Plasmodium falciparum Phosphoinositide-binding protein, putative (PF3D7_0704400)

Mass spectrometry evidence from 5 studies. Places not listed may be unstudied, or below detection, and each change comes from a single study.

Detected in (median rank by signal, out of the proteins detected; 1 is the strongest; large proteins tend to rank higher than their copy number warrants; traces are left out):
asexual blood stage (Plasmodium falciparum with Homo sapiens)  no. 1100 of 5900 (1 study)
gametocytes  no. 1400 of 4300 (1 study)
cultured cells  no. 1500 of 3800 (2 studies, 1300 to 1700)

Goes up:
Plasmodium falciparum IGP2 gametocytes in cultured human red blood cells | DPL deletion vs wild type, day 9 | 1.5x (n=4)

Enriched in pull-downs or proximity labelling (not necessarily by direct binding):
streptavidin pull-downs from asynchronous blood-stage Plasmodium falciparum parasites with endogenously tagged AP1 mu subunit and C-terminally fused miniTurbo | rapalog vs no rapalog (C-terminal miniTurbo) | 3.4x (n=2)
streptavidin pull-downs from asynchronous blood-stage Plasmodium falciparum parasites with endogenously tagged AP1 mu subunit and N-terminally fused miniTurbo | rapalog vs no rapalog (N-terminal miniTurbo) | 4.8x (n=2)
streptavidin pull-downs from Plasmodium falciparum 3D7 blood-stage parasites expressing 2xFKBP-tagged PfVPS13L1 and FRB-miniTurbo | rapalog-induced miniTurbo recruitment to PfVPS13L1 vs no rapalog | 2x (n=3)